**ATPsyn-beta-RA (ATP synthase subunit beta), Drosophila melanogaster**

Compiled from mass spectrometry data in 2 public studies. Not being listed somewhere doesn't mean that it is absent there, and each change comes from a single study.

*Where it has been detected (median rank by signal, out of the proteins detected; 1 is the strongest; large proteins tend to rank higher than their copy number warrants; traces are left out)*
• embryo  #25 of 1600 (1 study)

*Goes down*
• salm knockdown vs wild type, in indirect flight muscles of adult Drosophila melanogaster: 2-fold (n=2)

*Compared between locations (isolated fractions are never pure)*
• jump muscle vs flight muscle, in Drosophila melanogaster: 8.4-fold lower (n=2)